**Rfc1 (Replication factor C subunit 1), Mus musculus [P35601]**

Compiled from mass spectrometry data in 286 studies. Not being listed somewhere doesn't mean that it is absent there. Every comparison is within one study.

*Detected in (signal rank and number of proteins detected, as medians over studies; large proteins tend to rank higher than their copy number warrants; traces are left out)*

MIN6 cells: #130 of 8300 (1 study)
Hepa 1-6 cells: #220 of 7800 (1 study)
lymph node T cells: #520 of 7000 (1 study)
Th2 cells: #870 of 7200 (2 studies, 640 to 1100)
KP-1 cells: #710 of 3600 (1 study)
bone marrow-derived dendritic cells: #790 of 3200 (1 study)
bone marrow pro/pre-B cells: #910 of 4200 (1 study)
ML-1 cells: #1200 of 7000 (1 study)
E0771 cells: #1100 of 6000 (1 study)
blood progenitor cells: #1300 of 8300 (1 study)
spermatogonia: #1100 of 5900 (2 studies, 760 to 1500)
embryo head: #1300 of 7400 (1 study)
B16-F10 cells: #1300 of 7400 (1 study)
head: #1200 of 5800 (1 study)
preMegE bone marrow progenitors: #1100 of 4200 (1 study)
lung neutrophils: #1000 of 3800 (1 study)
MutuDC cells: #1300 of 6400 (1 study)
NSC-34 cells: #1300 of 6300 (1 study)
pancreatic cancer cells: #1400 of 7100 (1 study)
Th17 cells: #1100 of 4600 (2 studies, 240 to 2000)
gastruloids: #1200 of 5000 (1 study)
bone marrow inflammatory monocytes: #1400 of 6700 (1 study)
mIMCD-3 cells: #1200 of 4700 (1 study)
activated CD4+ T cells: #1200 of 4600 (2 studies)
preCFU-E bone marrow progenitors: #1200 of 4400 (1 study)
fetal liver HSPCs: #1100 of 3800 (1 study)
lung tumor: #1200 of 4400 (1 study)
naive CD8+ T cells: #1300 of 4700 (2 studies, 450 to 2100)
cytotoxic T cells: #1500 of 6600 (5 studies, 1400 to 1900)
LLC cells: #1400 of 5500 (1 study)
pluripotent stem cells: #1600 of 7000 (1 study)
neocortex: #1400 of 5100 (1 study)
posterior presomitic mesoderm: #1700 of 7400 (1 study)
anterior presomitic mesoderm: #1700 of 7500 (1 study)
KPK cells: #1200 of 3700 (1 study)
CGR8 cells: #1500 of 6000 (1 study)
T-cell blasts: #1300 of 4100 (1 study)
lineage-negative bone marrow cells: #1300 of 4000 (1 study)
spinal cord neural stem cells: #1500 of 5400 (1 study)
somites: #1800 of 7500 (1 study)
induced regulatory T cells: #1300 of 3800 (1 study)
Ba/F3 cells: #1400 of 4900 (3 studies, 1300 to 1700)
naive CD4+ T cells: #1300 of 4200 (2 studies, 670 to 2000)
B cells: #1600 of 6000 (3 studies, 980 to 2000)
spleen B cells: #1600 of 5900 (2 studies, 1400 to 1800)
activated B cells: #1900 of 7800 (2 studies, 1800 to 1900)
MEF cells: #1500 of 5100 (1 study)
leukemia stem cells: #1700 of 6100 (2 studies, 1500 to 1800)
N9 microglia: #1700 of 6300 (1 study)
mini-oocytes: #1700 of 6000 (1 study)
spermatocytes: #1800 of 7000 (1 study)
AML cells: #1600 of 5600 (1 study)
IMG microglial cells: #1900 of 7700 (2 studies, 1800 to 2100)
muscle satellite cells: #1200 of 2700 (1 study)
colon epithelium (Mus musculus with Citrobacter rodentium): #1800 of 6300 (1 study)
embryonic stem cells: #1600 of 5000 (25 studies, middle half 1200 to 1800)
CD4+ T cells: #1900 of 7100 (6 studies, 1300 to 3000)
fibroblasts: #1900 of 6400 (2 studies, 1200 to 2500)
lung adenocarcinoma cells: #1700 of 5500 (1 study)
CD8+ T cells: #1900 of 6600 (13 studies, middle half 1700 to 2100)
LSK hematopoietic stem and progenitor cells: #930 of 1500 (1 study)
Hoxb8 progenitor cells: #1700 of 4800 (1 study)
BV-2 cells: #1900 of 6200 (3 studies, 1800 to 4100)
bone marrow monocytes: #1600 of 4100 (1 study)
immortalized macrophages: #1800 of 4900 (1 study)
B16 cells: #1900 of 5600 (1 study)
pre-B cells: #1400 of 3100 (1 study)
retinal progenitor cells: #1800 of 4700 (1 study)
Neuro-2a cells: #2200 of 6900 (3 studies, 1900 to 2200)
T cells: #2100 of 6100 (3 studies, 1100 to 2800)
AML12 cells: #2000 of 5600 (2 studies, 370 to 3600)
hematopoietic stem cells: #1000 of 1500 (3 studies, 560 to 2100)
LM3 cells: #2000 of 5800 (1 study)
hepatoma cells: #2500 of 8600 (1 study)
oocytes: #1900 of 4700 (2 studies, 1500 to 2300)
CLU177 cells: #1800 of 4100 (1 study)
embryonic fibroblasts: #2200 of 6400 (19 studies, middle half 1800 to 2800)
tenocytes: #2200 of 6200 (1 study)
colon epithelial cells: #2400 of 6800 (3 studies, 1400 to 2700)
Hoxb8-FL cells: #1500 of 2600 (1 study)
thymus: #2600 of 7900 (2 studies, 2300 to 2900)
bone marrow neutrophils: #1800 of 3800 (2 studies, 1600 to 2100)
MH22a cells: #2300 of 6300 (1 study)
Hoxb8-derived neutrophils: #1900 of 3900 (1 study)
retina: #2300 of 5900 (2 studies, 1600 to 3000)
NIH-3T3 cells: #2200 of 5300 (6 studies, 570 to 2700)
tail tendon: #1500 of 2300 (1 study)
BMA3.1A7 cells: #2300 of 5500 (1 study)
J774A.1 cells: #2400 of 5900 (1 study)
neural stem cells: #2000 of 4000 (3 studies, 940 to 2200)
RAW264.7 cells: #2200 of 5100 (4 studies, 1700 to 2400)
immortalized bone marrow-derived macrophages: #2300 of 5100 (3 studies, 2000 to 2900)
macrophages: #2400 of 5500 (2 studies, 1800 to 2900)
C2C12 cells: #2700 of 7200 (1 study)
embryo: #2400 of 5400 (2 studies, 1200 to 3500)
kidney medullary cells: #2200 of 4200 (1 study)
femur: #2600 of 6200 (1 study)
hematopoietic progenitor cells: #2700 of 6600 (1 study)
pelvis: #2600 of 6100 (1 study)
forearm bone: #2700 of 6400 (1 study)
GT1-7 cells: #2200 of 3700 (1 study)
Paneth cells (Mus musculus with Salmonella enterica): #2400 of 4600 (1 study)
intestinal organoids: #2700 of 5300 (2 studies, 2000 to 3300)
round spermatids: #2900 of 6100 (2 studies, 2400 to 3400)
bone marrow: #3300 of 7600 (2 studies, 2600 to 4000)
bEnd.3 cells: #2800 of 5300 (2 studies, 2300 to 3300)
calvaria: #2600 of 4600 (1 study)
Paneth cells: #2600 of 4600 (1 study)
muscle stem cells: #3000 of 5800 (2 studies)
γδT17 cells: #3100 of 6100 (1 study)
Pfa1 cells: #2500 of 4100 (1 study)
full-grown oocytes: #2600 of 4200 (1 study)
blastocyst: #2700 of 4400 (3 studies, 1800 to 2700)
glomeruli: #4000 of 9700 (1 study)
spinal cord stem cell cultures: #2900 of 4900 (1 study)
inhibitory forebrain neurons: #2500 of 3800 (1 study)
mast cells: #3400 of 6600 (1 study)
spinal cord macrophages: #3800 of 8400 (1 study)
neural retina: #3300 of 6200 (2 studies, 3100 to 3600)
late 2-cell embryo: #3100 of 5200 (2 studies, 2800 to 3400)
cortical GFP-negative cells: #2900 of 4700 (1 study)
bone marrow-derived macrophages: #3400 of 6300 (6 studies, 1100 to 4300)
marginal zone B cells: #3100 of 4900 (1 study)
splenic marginal zone B cells: #3100 of 4900 (1 study)
cancer-associated fibroblasts: #3300 of 5500 (1 study)
microglia: #3800 of 7000 (3 studies, 930 to 4100)
intestinal epithelial cells: #3800 of 7300 (1 study)
spleen: #3900 of 7500 (9 studies, middle half 2900 to 4000)
liver: #3700 of 6600 (13 studies, middle half 3000 to 4900)
cortical astrocytes: #3700 of 6500 (1 study)
late 1-cell embryo: #3300 of 5200 (2 studies, 3200 to 3500)
embryonic cerebral cortex: #3600 of 6200 (2 studies, 3100 to 4200)
peritoneal exudate cells: #3200 of 4700 (1 study)
primary myoblasts: #3400 of 5000 (2 studies, 2700 to 4000)
MII oocytes: #3500 of 5200 (2 studies, 3400 to 3500)
blood myeloid cells: #3700 of 6000 (1 study)
pancreatic cancer organoids: #3500 of 5100 (1 study)
activated splenocytes: #3500 of 5000 (1 study)
testis: #4200 of 7200 (1 study)
podocytes: #4300 of 7400 (1 study)
pancreatic epithelial cells: #3700 of 5400 (1 study)
forebrain: #4400 of 7600 (1 study)
cardiac outflow tract: #4200 of 6200 (1 study)
splenic red pulp macrophages: #4300 of 6400 (1 study)
ovary: #4500 of 6900 (2 studies, 3700 to 5200)
colon: #5100 of 8800 (3 studies, 4600 to 6800)
intestine: #5000 of 7800 (2 studies, 4800 to 5200)
brain: #5600 of 9500 (2 studies, 5400 to 5900)
kidney: #5700 of 9400 (2 studies, 5600 to 5700)
striatum: #5600 of 8800 (1 study)
kidney glomerulus: #5700 of 8800 (1 study)
lung: #5900 of 9100 (2 studies, 5700 to 6200)

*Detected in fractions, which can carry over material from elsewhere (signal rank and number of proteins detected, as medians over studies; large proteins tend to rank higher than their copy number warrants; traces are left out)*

embryonic stem cells, nuclear extract: #320 of 3800 (1 study)
embryonic stem cells, chromatin: #500 of 3500 (5 studies, 440 to 880)
embryonic stem cells, mitotic chromosomes: #510 of 3100 (1 study)
early differentiated embryonic stem cells, chromatin: #590 of 4200 (1 study)
pluripotent stem cells, chromatin: #800 of 5600 (1 study)
epiblast stem cells, chromatin: #700 of 4000 (1 study)
neocortex, 80S ribosomes: #520 of 2200 (1 study)
hippocampus, synaptic membranes: #660 of 2900 (1 study)
neocortex, polysomes: #580 of 2000 (1 study)
MH-S cells, extracellular vesicles: #950 of 4300 (1 study)
embryonic stem cells, nucleus: #1100 of 4200 (3 studies, 910 to 1100)
stem cells, chromatin: #1300 of 4600 (1 study)

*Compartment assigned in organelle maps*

nuclear chromatin: E14TG2a cells
chromatin: E14TG2a cells

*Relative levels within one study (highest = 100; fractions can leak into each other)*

spleen 100, telencephalon 30, kidney 26, liver 22, down to heart 14
blastocyst 100, morula 68, 8-cell embryo 61, late 2-cell embryo 52, down to 4-cell embryo 44
BV-2 cells 100, microglia 88, cultured microglia 12
fractions of 4T1 cells: motile vesicles 100, small extracellular vesicles 31, 2800 g pellet 23, large extracellular vesicles 17, down to blebbisomes 14

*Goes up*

B cells purified from lymph nodes of adult C57BL/6 mice; anti-IgM (40 h) vs naive: 1.6× (n=3)
B cells purified from lymph nodes of adult C57BL/6 mice; anti-IgM + anti-CD40 (40 h) vs naive: 1.7× (n=3)
B cells purified from lymph nodes of adult C57BL/6 mice; anti-IgM + anti-CD40 + IL-4 (40 h) vs naive: 1.8× (n=3)
B cells purified from lymph nodes of adult C57BL/6 mice; anti-IgM + IL-4 (40 h) vs naive: 1.7× (n=3)
blastocysts from C57BL/6J female x PWK/PhJ male mice, cultured in vitro from 8-cell embryos vs full-grown oocytes of C57BL/6J female mice; blastocyst vs full-grown oocyte: 4× (n=2)
CD8+ T cells from wild-type mice; CD3/CD28 stimulation for 48 h vs not stimulated, Foxk1 knockout: 2.3× (n=4)
decellularized extracellular matrix of colon from mice; DSS colitis day 10 vs healthy: 1.7× (n=5)
decellularized extracellular matrix of colon from mice; DSS colitis day 80 vs healthy: 1.6× (n=5)
EpCAM+ colonic epithelial cells sorted from distal colon of C57BL/6 mice; CRM12 C. rodentium-attached cells (6 dpi) vs uninfected: 1.3× (n=3)
immortalized mouse embryonic fibroblasts; Lonp1 siRNA knockdown (48 h) vs non-targeting siRNA: 1.6× (n=3)
immortalized mouse embryonic fibroblasts; Clpp knockout plus Lonp1 knockdown vs control: 1.7× (n=3)
mouse iKras pancreatic ductal adenocarcinoma cells; Kras G12D induction (doxycycline 24 h) vs uninduced: 2.3× (n=2)
intestinal epithelial cells isolated from the colon of mice; wild-type Citrobacter rodentium infection vs uninfected: 1.6× (n=2)
liver of male C57BL/6 mice; CCl4 vs olive oil control: 1.3× (n=3)
oocyte-like cells (mini-oocytes) induced in culture from mouse embryonic stem cells vs fully grown oocytes collected from ovaries of mice; 4F mini-oocytes (day 21) vs in vivo fully grown oocytes: 3.3× (n=3)
sciatic nerve of 4-week-old male mice; spared nerve injury vs sham surgery, 14 days after: 1.6× (n=6)

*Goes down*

cytoplasmic fraction of bone marrow cells from INR leukemic mice co-cultured with bone marrow endothelial cells; Compound 27 Elovl1 inhibitor (5 days) vs vehicle: 1.7× (n=3)
membrane fraction of bone marrow cells from INR leukemic mice co-cultured with bone marrow endothelial cells; Compound 27 Elovl1 inhibitor (7 days) vs vehicle: 1.8× (n=3)
sorted CD45-intermediate B220-intermediate IgM-negative pro- and pre-B cell precursors from bone marrow of mice; leukemia with heterozygous mutant IL7R vs control pro/pre-B cells: 1.7× (n=3)
primary CD4+ T cells from mice transduced with an empty vector; CD3/CD28 activation for 24 h vs non-stimulated, empty vector: 1.5× (n=4)
EpCAM+ colonic epithelial cells sorted from distal colon of C57BL/6 mice; C. rodentium-attached vs non-attached cells, wild-type infection at 6 dpi: 1.4× (n=3)
immortalized bone-marrow-derived macrophages from mice; Pam3CSK4 priming then transfected lipid IVa vs untreated: 3.2× (n=3)
immortalized mouse macrophages (wild type); LPS (24 h) vs untreated: 1.6× (n=3)
mini-gut organoids grown from mouse Lgr5+ intestinal stem cells in Matrigel; differentiated enterocyte-like state (Wnt inhibition with IWP-2) vs crypt-like state (Wnt stimulation with CHIR99021): 7.6× (n=3)
mini-gut organoids grown in Matrigel from mouse Lgr5+ intestinal stem cells; differentiated (Wnt inhibition, IWP-2) vs crypt-like (Wnt stimulation, CHIR99021): 7.7× (n=3)
kidney of C57BL/6J mice; 4 weeks vs 1 week of age: 2.6× (n=10)
mouse kidney medullary (KM) cells; ethanol vs untreated, in wild-type cells: 5.5× (n=3)
mouse kidney medullary (KM) cells; ethanol vs untreated, in Bbs4 knockout cells: quantified only in Bbs4 KO untreated (n=3)
whole lenses of postnatal day 1 C57BL/6J mice vs whole lenses of embryonic day 15.5 C57BL/6J mice; postnatal day 1 vs embryonic day 15.5, wild type: 1.6× (n=3)
leukemia stem cell-enriched GFP+Kit+ bone marrow cells from mice transplanted with LSK cells transduced with an oncogene; AML1-ETO-driven vs MLL-AF9-driven leukemia: 1.9× (n=4)
liver of mice; advanced NASH (fibrotic) vs normal: 2.1× (n=8)
quiescent primary lung fibroblasts from mice, grown to confluence in culture; 450 mOsm/l medium vs 350 mOsm/l control, both at 37 °C: 1.4× (n=2)
mouse macrophages in culture; Neisseria OMVs (50 µg/mL, 24 h) vs PBS: 2.5× (n=3)
macrophages differentiated in culture from mouse Hoxb8 progenitors with M-CSF; LPS (100 ng/ml, 24 h) vs untrained: 1.6× (n=4)
macrophages differentiated in culture from mouse Hoxb8 progenitors with M-CSF; poly(I:C) (10 µg/ml, 24 h) vs untrained: 1.8× (n=4)
cultured primary mouse mast cells; IgE, IL-4 and IL-33 vs untreated: 1.7× (n=4)
mouse embryonic fibroblast (MEF) cells; osmotic stress (sucrose 450 mosm/L, 24 h) vs control medium, both Bpgm knockdown: 1.6× (n=5)
neocortex lysate of CD-1 mice; E15.5 vs E14: 2.5× (n=3)
mouse NIH/3T3 fibroblasts; cycloheximide vs control: 2.5× (n=4)
oocytes isolated from mouse ovaries; postnatal day 5 vs day 2: 1.8× (n=6)
oocytes isolated from mouse ovaries; postnatal day 15 vs day 10: 1.8× (n=6)
primary hepatocytes isolated from liver of adult male C57BL/6NTac mice and 2D-cultured vs liver of adult male C57BL/6NTac mice; 24 h 2D culture of primary hepatocytes vs whole liver: 3.7× (n=8)
primary myoblasts isolated from mouse gastrocnemius muscle and expanded in culture; ERK inhibitor (24 h) vs DMSO: 4.3× (n=3)
phagosomes isolated from RAW264.7 mouse macrophages; IFN-γ activation vs resting: 1.9× (n=3)
right ventricle of mice; Pkp2 conditional knockout vs control: 1.6× (n=5)
spleen of C57BL/6J mice; 4 weeks vs 1 week of age: 1.7× (n=10)

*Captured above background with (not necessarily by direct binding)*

streptavidin pull-downs of EdU-labelled DNA-bound proteins from murine polyomavirus-infected C57 mouse embryonic fibroblasts; EdU pulse vs DMSO control, harvested immediately: 140× (n=5)
streptavidin pull-downs of EdU-labelled DNA-bound proteins from murine polyomavirus-infected C57 mouse embryonic fibroblasts; EdU pulse-chase (2 h) vs DMSO control with 2 h chase: 9.1× (n=5)
anti-FLAG pull-downs from Eif4a2-knockout mouse embryonic stem cells; FLAG-Eif4a2 isoform 1 pull-down vs empty FLAG vector: quantified only in Eif4a2 iso1 (n=3)
streptavidin pull-downs from nuclear lysates of mouse TNG-A embryonic stem cells expressing BirA; Ubn1-AVI pull-down vs negative control pull-down: 3× (n=3)
anti-KLF5 and control IgG immunoprecipitations from mouse E14 embryonic stem cells; KLF5 antibody pull-down vs IgG control: quantified only in ESC KLF5 (n=3)
streptavidin pull-downs of biotinylated proteins from S-phase synchronized mouse NIH3T3 cells; MCM2-TurboID pull-down vs control: 25× (n=2)
streptavidin pull-downs of biotinylated proteins from S-phase synchronized mouse NIH3T3 cells; POLE3-TurboID pull-down vs control: 53× (n=2)
streptavidin pull-downs of biotinylated proteins from S-phase synchronized mouse NIH3T3 cells; POLE4-TurboID pull-down vs control: 9× (n=2)
streptavidin pull-downs with biotinylated RNA oligonucleotides from lysate of mouse NSC-34 cells; Biotin-pd7SK pull-down vs scrambled Biotin-scr control: 11× (n=3)
anti-FLAG pull-downs from conditionally immortalized mouse podocytes (hsMPs) expressing 3XFLAG-tagged protein; 3XFLAG-TAZ pull-down vs 3XFLAG-Ruby pull-down: quantified only in TAZ bait (n=5)
nucleic acid affinity pull-downs from lysates of mouse RAW 264.7 macrophages; double-stranded ISD vs single-stranded ISD DNA: 6× (n=4)
nucleic acid affinity pull-downs from lysates of mouse RAW 264.7 macrophages; RNA:ISD hybrid vs single-stranded ISD DNA: 7.7× (n=4)

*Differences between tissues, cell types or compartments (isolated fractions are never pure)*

extracellular vesicles from mouse 4T1 breast cancer cells; MoVes vs small EVs: 3.6× higher (n=3)
extracellular vesicles from mouse 4T1 breast cancer cells; MoVes vs large EVs: 4.9× higher (n=3)
Mus musculus synaptic membranes; cerebellum vs hippocampus, males: 3.5× lower (n=4)
mouse neural stem cells; nucleus vs whole cell input: 1.8× higher (n=4)
mouse neural stem cells; nucleus vs cytosol: 1.8× higher (n=4)
Mus musculus T-cell blasts; TIS vs parental cell lysate: 10× lower (n=3)
Mus musculus T-cell blasts; exosomes vs parental cell lysate: 29× lower (n=3)
Mus musculus T-cell blasts; TIS vs parental cell lysate: 7.3× lower (n=3)
Mus musculus T-cell blasts; exosomes vs parental cell lysate: 4.6× lower (n=3)

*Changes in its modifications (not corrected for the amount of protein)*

S107 phosphorylation (P35601): mouse Ba/F3 pro-B cells expressing JAK2; EPO vs untreated, wild-type JAK2: 1.7× higher (n=4)
S107 phosphorylation (P35601): quiescent primary lung fibroblasts from mice, grown to confluence in culture; 450 mOsm/l medium vs 350 mOsm/l control, both at 37 °C: 1.4× lower (n=2)
S107 phosphorylation (P35601): mouse NIH3T3 cell clones stably expressing human Erk1; BVD-523 vs no inhibitor, Erk1 R84S, day 3: 2× higher (n=3)
S107 phosphorylation (P35601): mouse NMuMG mammary epithelial cells stably expressing the indicated construct; Fgfr2 lacking exon 18 fused to Bicc1 vs full-length Fgfr2 fused to Bicc1: 1.6× lower (n=3)
S1070 phosphorylation (P35601): ULK1/ULK2 double knockout mouse embryonic fibroblasts; HBSS starvation (1 h) vs fed DMEM, in ULK1-re-expressing cells: 1.9× lower (n=5)
S155 phosphorylation (P35601): mouse 3T3-L1 adipocytes differentiated in culture; insulin (100 nM, 10 min) vs no insulin, in control cells: 1.6× higher (n=6)
S155 phosphorylation (P35601): mouse 3T3-L1 adipocytes differentiated in culture; insulin (100 nM, 10 min) vs no insulin, in dexamethasone-treated cells: 1.6× higher (n=4)
S155 phosphorylation (P35601): mouse 3T3-L1 adipocytes differentiated in culture; insulin (100 nM, 10 min) vs no insulin, in MPQ-treated cells: 1.6× higher (n=4)
S155 phosphorylation (P35601): mouse 3T3-L1 adipocytes differentiated in culture; chronic insulin vs untreated, both insulin-stimulated: 1.8× lower (n=4)
S155 phosphorylation (P35601): mouse Ba/F3 pro-B cells expressing JAK2; EPO vs untreated, wild-type JAK2: 1.7× higher (n=4)
S155 phosphorylation (P35601): mouse Ba/F3 cells expressing FLT3-ITD with the insertion in the juxtamembrane domain; quizartinib (24 h) vs untreated: 1.7× lower (n=4)
S155 phosphorylation (P35601): quiescent primary lung fibroblasts from mice, grown to confluence in culture; 32 °C vs 37 °C, both in 350 mOsm/l medium: 2.2× lower (n=2)
S155 phosphorylation (P35601): mouse NMuMG mammary epithelial cells stably expressing the indicated construct; Fgfr2 lacking exon 18 fused to Bicc1 vs full-length Fgfr2 fused to Bicc1: 2.2× lower (n=3)
S189 phosphorylation (P35601): mouse Ba/F3 pro-B cells expressing JAK2; JAK2 V617F vs wild-type JAK2, both untreated: 4.2× lower (n=4)
S189 phosphorylation (P35601): mouse Ba/F3 pro-B cells expressing JAK2; EPO vs untreated, wild-type JAK2: 3.9× lower (n=4)
S244 phosphorylation (P35601): mouse Ba/F3 pro-B cells expressing JAK2; JAK2 V617F vs wild-type JAK2, both untreated: 2.2× higher (n=4)
S244 phosphorylation (P35601): mouse Ba/F3 pro-B cells expressing JAK2; EPO vs untreated, wild-type JAK2: 2× higher (n=4)
S244 phosphorylation (P35601): mouse embryonic stem cells (E14TG2a) differentiated towards epiblast-like cells; 5 min of epiblast-like cell induction vs untreated: 2.7× higher (n=4)
S244 phosphorylation (P35601): mouse embryonic stem cells (E14TG2a) differentiated towards epiblast-like cells; 30 min of epiblast-like cell induction vs untreated: 3.8× higher (n=4)
S244 phosphorylation (P35601): mouse embryonic stem cells (E14TG2a) differentiated towards epiblast-like cells; 1 h of epiblast-like cell induction vs untreated: 2.7× higher (n=4)
S244 phosphorylation (P35601): hippocampus of adult male C57BL/6N mice; pilocarpine-induced status epilepticus vs mock treatment, both 4 h after, diazepam given to both: 1.5× higher (n=4)
S244 phosphorylation (P35601): quiescent primary lung fibroblasts from mice, grown to confluence in culture; 450 mOsm/l medium vs 350 mOsm/l control, both at 37 °C: 1.3× lower (n=2)
S244 phosphorylation (P35601): mouse mammary tumour cells with a conditional p38a (Mapk14) allele, SILAC-labelled cultures, phosphopeptide-enriched; p38a deletion (4-hydroxytamoxifen) vs ethanol vehicle: 1.8× lower (n=7)
S250 phosphorylation (P35601): mouse Ba/F3 pro-B cells expressing JAK2 V617F; Ybx1 shRNA knockdown vs non-targeting shRNA: 1.9× higher (n=4)
S250 phosphorylation (P35601): mouse Ba/F3 cells expressing FLT3-ITD with the insertion in the juxtamembrane domain; quizartinib (24 h) vs untreated: 2.6× lower (n=4)
S250 phosphorylation (UID73296): mouse IB10 embryonic stem cells; 1 Gy X-rays vs unirradiated, 4 h after irradiation: 1.6× higher (n=6)
S252 phosphorylation (P35601): Erk1-knockout, Erk2-null mouse embryonic stem cells expressing analogue-sensitive Erk2 Q103A and inducible cRAF-ErT2; 4OHT induction of cRAF-ErT2 (2 h) vs non-induced, both with DMSO: 2× higher (n=3)
S266 phosphorylation (P35601): mouse NMuMG mammary epithelial cells stably expressing the indicated construct; full-length Fgfr2 overexpression vs GFP: 1.5× lower (n=4)
S266 phosphorylation (P35601): mouse NMuMG mammary epithelial cells stably expressing the indicated construct; Fgfr2 lacking exon 18 overexpression vs GFP: 2× lower (n=4)
S266 phosphorylation (P35601): mouse NMuMG mammary epithelial cells stably expressing the indicated construct; Fgfr2 lacking exon 18 fused to Bicc1 vs full-length Fgfr2 fused to Bicc1: 1.6× lower (n=3)
S357 phosphorylation (P35601): mouse NMuMG mammary epithelial cells stably expressing the indicated construct; Fgfr2 lacking exon 18 overexpression vs GFP: 1.9× lower (n=4)
S363 phosphorylation (P35601): mouse 3T3-L1 adipocytes differentiated in culture; dexamethasone vs untreated, both insulin-stimulated: 1.7× lower (n=4)
S363 phosphorylation (P35601): mouse 3T3-L1 adipocytes differentiated in culture; dexamethasone vs untreated, both unstimulated: 2.1× lower (n=4)
S363 phosphorylation (P35601): mouse Ba/F3 pro-B cells expressing JAK2; JAK2 V617F vs wild-type JAK2, both untreated: 1.6× lower (n=4)
S363 phosphorylation (P35601): mouse Ba/F3 pro-B cells expressing JAK2; EPO vs untreated, wild-type JAK2: 1.6× lower (n=4)
S365 phosphorylation (P35601): mouse 3T3-L1 adipocytes differentiated in culture; dexamethasone vs untreated, both insulin-stimulated: 1.5× lower (n=4)
S365 phosphorylation (P35601): mouse 3T3-L1 adipocytes differentiated in culture; dexamethasone vs untreated, both unstimulated: 1.5× lower (n=4)
S365 phosphorylation (P35601): mouse Ba/F3 pro-B cells expressing JAK2; JAK2 V617F vs wild-type JAK2, both untreated: 3× lower (n=4)
S535 phosphorylation (P35601): mouse NIH3T3 cell clones stably expressing human Erk1; day 3 vs day 1 after plating, wild-type Erk1: 3× lower (n=3)
S535 phosphorylation (P35601): mouse NIH3T3 cell clones stably expressing human Erk1; day 3 vs day 1 after plating, Erk1 R84H: 2.2× lower (n=3)
S535 phosphorylation (P35601): mouse NMuMG mammary epithelial cells stably expressing the indicated construct; Fgfr2 lacking exon 18 overexpression vs GFP: 2.1× lower (n=4)
S535 phosphorylation (P35601): mouse NMuMG mammary epithelial cells stably expressing the indicated construct; Fgfr2 lacking exon 18 fused to Bicc1 vs full-length Fgfr2 fused to Bicc1: 1.7× lower (n=3)
S68 phosphorylation (P35601): mouse Ba/F3 pro-B cells expressing JAK2; ruxolitinib and EPO vs EPO alone, wild-type JAK2: 1.6× higher (n=4)
T109 phosphorylation (P35601): mouse Ba/F3 pro-B cells expressing JAK2; EPO vs untreated, wild-type JAK2: 1.6× higher (n=4)
T109 phosphorylation (P35601): mouse Ba/F3 pro-B cells expressing JAK2 V617F; Ybx1 shRNA knockdown vs non-targeting shRNA: 2× higher (n=4)
T109 phosphorylation (P35601): mouse NMuMG mammary epithelial cells stably expressing the indicated construct; Fgfr2 lacking exon 18 fused to Bicc1 vs full-length Fgfr2 fused to Bicc1: 1.8× lower (n=3)
T504 phosphorylation (P35601): ULK1/ULK2 double knockout mouse embryonic fibroblasts; HBSS starvation (1 h) vs fed DMEM, in ULK1-re-expressing cells: 1.7× lower (n=5)
Y167 phosphorylation (P35601): Erk1-knockout, Erk2-null mouse embryonic stem cells expressing analogue-sensitive Erk2 Q103A and inducible cRAF-ErT2; 4OHT induction of cRAF-ErT2 (2 h) vs non-induced, both with DMSO: 1.7× higher (n=3)
Y167 phosphorylation (P35601): Erk1-knockout, Erk2-null mouse embryonic stem cells expressing analogue-sensitive Erk2 Q103A and inducible cRAF-ErT2; 1-NM-PP1 vs DMSO pretreatment, both with 4OHT induction: 1.8× lower (n=3)